== Map2k7 – Dual specificity mitogen-activated protein kinase kinase 7, Mus musculus ==

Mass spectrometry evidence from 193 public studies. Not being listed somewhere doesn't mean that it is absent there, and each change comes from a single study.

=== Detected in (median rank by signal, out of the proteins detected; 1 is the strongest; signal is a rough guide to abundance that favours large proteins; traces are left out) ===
peritoneal macrophages [no. 1300 of 6800 (1 study)]
brain endothelial cells [no. 1600 of 7200 (1 study)]
E0771 cells [no. 1700 of 6000 (1 study)]
thalamus [no. 2800 of 8800 (1 study)]
midbrain [no. 2100 of 5100 (1 study)]
aorta [no. 2000 of 4000 (2 studies, 1600 to 2300)]
NIH-3T3 cells [no. 2700 of 6200 (2 studies, 800 to 4500)]
Hoxb8 progenitor cells [no. 2400 of 4800 (1 study)]
anterior presomitic mesoderm [no. 3000 of 7500 (1 study)]
ventral tegmental area [no. 2000 of 3200 (1 study)]
striatum [no. 2900 of 6500 (5 studies, 2200 to 3600)]
lung [no. 3300 of 8400 (3 studies, 3000 to 6000)]
tenocytes [no. 2800 of 6200 (1 study)]
B16-F10 cells [no. 3100 of 7400 (1 study)]
somites [no. 3200 of 7500 (1 study)]
hypothalamus [no. 2900 of 6300 (5 studies, 2100 to 3400)]
posterior presomitic mesoderm [no. 3200 of 7400 (1 study)]
brain [no. 2900 of 6100 (23 studies, middle half 2700 to 3400)]
hippocampus [no. 2900 of 5900 (18 studies, middle half 2300 to 3600)]
quadriceps muscle [no. 2400 of 4000 (1 study)]
nucleus accumbens [no. 2800 of 5400 (1 study)]
podocytes [no. 3300 of 7400 (1 study)]
cortex [no. 3300 of 6700 (1 study)]
retina [no. 3400 of 7300 (3 studies, 3200 to 3600)]
stomach [no. 3500 of 7700 (2 studies, 2200 to 4900)]
spinal cord macrophages [no. 3700 of 8400 (1 study)]
cerebral cortex [no. 3400 of 7000 (5 studies, 2500 to 4100)]
cultured hippocampal neurons [no. 2800 of 4400 (1 study)]
NSC-34 cells [no. 3300 of 6300 (1 study)]
kidney [no. 3900 of 8200 (3 studies, 2700 to 4000)]
prefrontal cortex [no. 3200 of 5600 (4 studies, 2800 to 4000)]
cerebellum [no. 3500 of 6600 (5 studies, 2200 to 3900)]
embryonic stem cells [no. 3300 of 5900 (12 studies, middle half 3000 to 3800)]
pancreatic islets [no. 4000 of 8500 (2 studies, 3400 to 4600)]
primary neurons [no. 4200 of 9200 (1 study)]
immortalized macrophages [no. 3100 of 4900 (1 study)]
spermatogonia [no. 3800 of 7300 (1 study)]
forebrain excitatory neurons [no. 3000 of 4700 (1 study)]
sciatic nerve [no. 3800 of 7000 (3 studies, 3600 to 4100)]
retinal progenitor cells [no. 3100 of 4700 (1 study)]
BV-2 cells [no. 3800 of 7100 (2 studies, 3300 to 4400)]
B cells [no. 3900 of 7200 (2 studies, 3200 to 4600)]
Hepa 1-6 cells [no. 3600 of 6100 (2 studies, 3000 to 4300)]
round spermatids [no. 3900 of 7000 (1 study)]
naive CD4+ T cells [no. 3100 of 4500 (1 study)]
pancreatic epithelial cells [no. 3400 of 5400 (1 study)]
CD8+ T cells [no. 3900 of 7100 (7 studies, 3400 to 4300)]
Th17 cells [no. 3700 of 6000 (1 study)]
neural retina [no. 3700 of 6200 (2 studies, 2800 to 4600)]
microglia [no. 4000 of 7200 (2 studies, 3300 to 4800)]
activated B cells [no. 4200 of 7800 (2 studies, 3900 to 4500)]
lymph node T cells [no. 4000 of 7000 (1 study)]
colon epithelial cells [no. 4200 of 7700 (1 study)]
CGR8 cells [no. 3700 of 6000 (1 study)]
thoracic aorta [no. 4300 of 7900 (1 study)]
N9 microglia [no. 3900 of 6300 (1 study)]
dorsal root ganglion [no. 4600 of 8800 (2 studies, 4300 to 4800)]
Ba/F3 cells [no. 3400 of 4900 (1 study)]
pluripotent stem cells [no. 4100 of 7000 (1 study)]
MutuDC cells [no. 4000 of 6400 (1 study)]
lung adenocarcinoma cells [no. 3700 of 5500 (1 study)]
bone marrow-derived macrophages [no. 4400 of 7800 (3 studies, 4100 to 5700)]
Th2 cells [no. 4200 of 7100 (1 study)]
blood progenitor cells [no. 4600 of 8300 (1 study)]
CD4+ T cells [no. 4200 of 7100 (5 studies, 3600 to 4900)]
embryonic fibroblasts [no. 4300 of 6800 (9 studies, middle half 3700 to 4500)]
liver [no. 4500 of 7400 (8 studies, middle half 4000 to 4900)]
spermatocytes [no. 4400 of 7000 (1 study)]
IMG microglial cells [no. 4700 of 7700 (2 studies, 4600 to 4800)]
hippocampal neurons [no. 4600 of 7300 (2 studies, 4400 to 4900)]
glomeruli [no. 5400 of 9700 (1 study)]
cortical astrocytes [no. 4400 of 6500 (1 study)]
thymus [no. 5000 of 7900 (2 studies, 4600 to 5300)]
spinal cord stem cell cultures [no. 5000 of 7700 (1 study)]
cortical neurons [no. 5300 of 8600 (1 study)]
cytotoxic T cells [no. 4700 of 6800 (3 studies, 4100 to 4700)]
testis [no. 5100 of 7800 (4 studies, 3600 to 5300)]
mammary xenograft tumor (Homo sapiens with Mus musculus) [no. 5200 of 8100 (1 study)]
T cells [no. 5000 of 7400 (1 study)]
embryo head [no. 5200 of 7400 (1 study)]
MIN6 cells [no. 5600 of 8300 (1 study)]
hepatoma cells [no. 5800 of 8600 (1 study)]
colon [no. 6200 of 9400 (2 studies, 5700 to 6600)]
kidney glomerulus [no. 6100 of 8800 (1 study)]

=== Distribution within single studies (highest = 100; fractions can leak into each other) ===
brain 100, liver 48, kidney 42
brain 100, stomach 36, bone marrow 29, skeletal muscle 29, down to subcutaneous white adipose tissue 18
dorsal spinal cord 100, sciatic nerve 77, dorsal root ganglion 61, paw skin 35

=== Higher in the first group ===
mouse oocytes and preimplantation embryos; 8-cell embryo vs 4-cell embryo: quantified only in 8-cell (n=3)
CD19+ B cells sorted from lymph nodes of adult C57BL/6 mice; LPS and IL-4 (24 h) vs naive: 1.9× (n=3)
brain of C57BL/6J mice; 4 weeks vs 1 week of age: 2× (n=9)
mouse embryonic fibroblasts and early iPSC colonies during reprogramming with Yamanaka factors; day 3 vs day 0 of reprogramming, wild-type: 1.9× (n=3)
mouse embryonic fibroblasts and early iPSC colonies during reprogramming with Yamanaka factors; day 3 vs day 0 of reprogramming, CYLD-deficient: 2× (n=3)
immortalized mouse macrophages with CRISPR MARCKS knockout; LPS (6 h) vs untreated, in MARCKS knockout cells: 1.8× (n=3)
immortalized mouse macrophages with CRISPR MARCKS knockout; LPS (24 h) vs untreated, in MARCKS knockout cells: 1.8× (n=3)
RAW264.7-Dox-Cas9 mouse macrophage cells with Cas9 induced by doxycycline; Psmb7 knockout vs ROSA control knockout, both stimulated with LPS: 1.6× (n=3)

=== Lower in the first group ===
EpCAM+ colonic epithelial cells sorted from distal colon of C57BL/6 mice; wild-type C. rodentium-attached cells (6 dpi) vs uninfected: 1.6× (n=3)
EpCAM+ colonic epithelial cells sorted from distal colon of C57BL/6 mice; CRM12 C. rodentium-attached cells (6 dpi) vs uninfected: 1.7× (n=3)
mouse E14Tg2a embryonic stem cells; serum/LIF steady state vs 2iL ground state: 1.9× (n=3)
immortalized bone-marrow-derived macrophages from mice; Pam3CSK4 priming then transfected Kdo2-lipid A vs untreated: 5.5× (n=3)
intestinal epithelial cells isolated from the colon of mice; wild-type Citrobacter rodentium infection vs uninfected: 1.4× (n=2)
cultured primary mouse mast cells; IgE, IL-4 and IL-33 vs untreated: 1.9× (n=4)
cultured NG2-positive pericytes from mouse skin; siRNA knockdown vs negative control siRNA: 1.8× (n=3)
phagosomes isolated from RAW264.7 mouse macrophages; IFN-γ activation vs resting: 2× (n=3)

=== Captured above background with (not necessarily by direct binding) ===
anti-FLAG pull-downs from Atg7 knockout mouse embryonic fibroblasts; ATG7(2) pull-down vs empty vector pull-down: 6× (n=3)

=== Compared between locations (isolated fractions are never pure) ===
Mus musculus; dorsal spinal cord vs dorsal root ganglia: 1.6× higher (n=6)
Mus musculus; kidney vs brain: 2.4× lower (n=2)
Mus musculus; liver vs brain: 2.1× lower (n=2)

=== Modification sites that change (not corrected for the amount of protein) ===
S35 phosphorylation (Q8CE90): mouse Ba/F3 pro-B cells expressing JAK2 V617F; Ybx1 shRNA knockdown vs non-targeting shRNA: 1.9× lower (n=4)
S71 phosphorylation (Q8CE90): mouse Ba/F3 pro-B cells expressing JAK2; JAK2 V617F vs wild-type JAK2, both untreated: 2.1× higher (n=4)
S76 phosphorylation (Q8CE90): ULK1/ULK2 double knockout mouse embryonic fibroblasts; HBSS starvation (1 h) vs fed DMEM, in ULK1-re-expressing cells: 2.5× lower (n=5)